SNX3, Sorting nexin-3 in Saccharomyces cerevisiae

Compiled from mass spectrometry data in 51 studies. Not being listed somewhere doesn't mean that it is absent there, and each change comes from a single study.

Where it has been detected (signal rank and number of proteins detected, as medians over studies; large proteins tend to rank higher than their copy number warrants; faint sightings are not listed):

- cultured cells; no. 1800 of 3600 (48 studies, middle half 1400 to 2100)
- meiotic cells; no. 1800 of 2600 (1 study)

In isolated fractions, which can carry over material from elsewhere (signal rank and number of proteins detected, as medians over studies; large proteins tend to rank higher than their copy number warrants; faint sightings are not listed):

- cultured cells, crude membranes; no. 600 of 3500 (1 study)

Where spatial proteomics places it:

- endosome; yeast cells

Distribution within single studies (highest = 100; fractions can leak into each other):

- fractions of cultured cells: crude membranes 100, whole 54, carbonate-washed membranes 38, ER membranes, Rtn1 immunoisolation 15
- fractions of cultured cells: 6,000 g pellet 100, 3,000 g pellet 77, 78,000 g pellet 72, 24,000 g pellet 66, down to cytosol 28

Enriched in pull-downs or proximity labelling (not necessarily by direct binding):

- cobalt-affinity pull-downs from UV-irradiated Saccharomyces cerevisiae W303 cells | His-Hsp90-Bpa pull-down vs untagged strain pull-down | 2.3x (n=3)

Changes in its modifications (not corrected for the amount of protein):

- S7 phosphorylation (Q08826): Saccharomyces cerevisiae wild-type cells grown in synthetic dextrose complete medium | nitrogen starvation vs exponential growth, wild type | 2.4x lower (n=6)